**Arabidopsis thaliana 20 kDa chaperonin, chloroplastic (CPN20)**

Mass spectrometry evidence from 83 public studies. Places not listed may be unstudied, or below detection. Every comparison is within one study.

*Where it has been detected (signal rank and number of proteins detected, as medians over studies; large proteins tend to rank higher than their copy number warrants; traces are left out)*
  cultured cells  rank 21 of 3500 (3 studies, 2 to 400)
  cell suspension culture  rank 31 of 4800 (1 study)
  whole plant  rank 44 of 4600 (5 studies, 39 to 350)
  seedling  rank 53 of 3800 (21 studies, middle half 41 to 100)
  shoot  rank 60 of 4100 (6 studies, 13 to 160)
  leaf  rank 66 of 2100 (17 studies, middle half 43 to 120)
  rosette  rank 74 of 2500 (5 studies, 45 to 1000)
  seedling (Arabidopsis thaliana with Actinacidiphila cocklensis)  rank 100 of 2400 (1 study)
  seedling (Arabidopsis thaliana with Actinacidiphila bryophytorum)  rank 110 of 2400 (1 study)
  leaf epidermis (Arabidopsis thaliana with Fusarium graminearum)  rank 230 of 3600 (1 study)
  embryo  rank 180 of 1900 (1 study)
  leaf epidermis  rank 260 of 3700 (1 study)
  dry seed  rank 330 of 2800 (1 study)
  mature pollen  rank 400 of 3700 (1 study)
  seed  rank 320 of 1400 (3 studies, 240 to 390)
  root  rank 740 of 4800 (7 studies, 110 to 1300)

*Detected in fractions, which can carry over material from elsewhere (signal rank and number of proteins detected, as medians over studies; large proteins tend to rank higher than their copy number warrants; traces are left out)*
  seedling, heat-stable proteome  rank 1 of 650 (1 study)
  cell suspension culture, soluble fraction  rank 25 of 6000 (1 study)
  germinating seed, heat-stable proteome  rank 15 of 490 (1 study)
  leaf, soluble fraction  rank 32 of 2000 (2 studies, 24 to 39)
  leaf, ammonium sulfate fraction  rank 82 of 1300 (1 study)
  cotyledon, soluble fraction  rank 97 of 1800 (1 study)
  seed, heat-stable proteome  rank 47 of 250 (1 study)
  hypocotyl, cytosol  rank 160 of 2900 (1 study)
  leaf, membranes  rank 140 of 2000 (2 studies, 120 to 160)
  leaf, apoplastic fluid  rank 120 of 1300 (1 study)
  seed, monosomes  rank 340 of 6300 (1 study)
  leaf, Golgi apparatus  rank 140 of 730 (1 study)
  leaf, cell wall  rank 250 of 2300 (1 study)
  seedling, culture medium  rank 180 of 950 (2 studies, 22 to 340)
  leaf, chloroplasts  rank 240 of 1400 (1 study)
  leaf apoplast, apoplastic fluid  rank 290 of 1800 (1 study)
  shoot, thylakoids  rank 450 of 2600 (1 study)
  leaf apoplast, apoplastic fluid (Arabidopsis thaliana with Albugo laibachii)  rank 440 of 2000 (1 study)
  leaf, thylakoid membranes  rank 470 of 2000 (1 study)
  chloroplasts  rank 630 of 3700 (1 study)
  seed, polysomes  rank 930 of 5300 (1 study)

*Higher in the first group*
  26 h vs 6 h after imbibition [seeds of Arabidopsis thaliana Col-0]: 1.6× (n=3)
  48 h vs 26 h after imbibition [seeds of Arabidopsis thaliana Col-0]: 2.6× (n=3)
  72 h vs 48 h after imbibition [seeds of Arabidopsis thaliana Col-0]: 2.7× (n=3)
  imbibed (48 h) vs after-ripened seeds, monosomal fraction [seeds of Arabidopsis thaliana accession Cvi-0]: 1.8× (n=3)
  clpc1 mutant vs wild type [seedlings of Arabidopsis thaliana Col-0]: 1.7× (n=3)
  gun1-101 clpc1 double mutant (20 days) vs wild type (11 days) [seedlings of Arabidopsis thaliana Col-0]: 1.9× (n=3)
  24 h white light vs 0 h (etiolated) [whole seedlings of Arabidopsis thaliana Col-0 grown 3 days in the dark]: 1.8× (n=3)
  48 h white light vs 0 h (etiolated) [whole seedlings of Arabidopsis thaliana Col-0 grown 3 days in the dark]: 2× (n=3)
  72 h white light vs 0 h (etiolated) [whole seedlings of Arabidopsis thaliana Col-0 grown 3 days in the dark]: 1.9× (n=3)
  96 h white light vs 0 h (etiolated) [whole seedlings of Arabidopsis thaliana Col-0 grown 3 days in the dark]: 1.7× (n=3)
  light-grown vs dark-grown [Arabidopsis thaliana cell suspension cultures]: 1.5× (n=4)

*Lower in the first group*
  G. diazotrophicus PAL5 volatiles (21 days) vs no volatiles [roots of Arabidopsis thaliana seedlings]: 1.6× (n=3)
  150 mM NaCl for 2 days vs untreated, in Col-0 [seedlings of Arabidopsis thaliana Col-0]: 1.6× (n=3)
  lincomycin vs untreated, in Col-0 [6-day-old Arabidopsis thaliana Col-0 seedlings]: 1.8× (n=3)
  lincomycin vs untreated, in gun1-102 mutant [6-day-old Arabidopsis thaliana gun1-102 mutant seedlings]: 2.7× (n=3)
  nitrogen starvation vs control with nitrogen [Arabidopsis thaliana Col-0 plants]: 1.8× (n=4)
  nitrogen starvation vs control with nitrogen, in atg5 knockout [Arabidopsis thaliana plants]: 2.1× (n=4)
  nitrogen starvation vs control with nitrogen, in atg7 knockout [Arabidopsis thaliana plants]: 1.7× (n=4)
  nitrogen starvation vs control with nitrogen, in atg8 nine-gene mutant [Arabidopsis thaliana plants]: 1.9× (n=4)

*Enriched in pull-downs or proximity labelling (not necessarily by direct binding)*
  Tic22-TurboID vs no TurboID, Col-0, normal light [streptavidin pull-downs of biotinylated proteins from leaves of Arabidopsis thaliana plants]: 65× (n=3)
  Tic22-TurboID vs no TurboID, Col-0, high light [streptavidin pull-downs of biotinylated proteins from leaves of Arabidopsis thaliana plants]: 16× (n=3)
  Tic22-TurboID vs no TurboID, rbl10 mutant, high light [streptavidin pull-downs of biotinylated proteins from leaves of Arabidopsis thaliana plants]: 15× (n=3)
  Turbo-FMT pull-down vs Turbo-YFP pull-down [streptavidin pull-downs of biotinylated proteins from Arabidopsis thaliana seedlings]: quantified only in Turbo-FMT (n=3)

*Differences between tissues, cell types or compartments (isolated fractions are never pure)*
  purified trichomes vs trichome-depleted leaf [Arabidopsis thaliana]: 22× lower (n=4)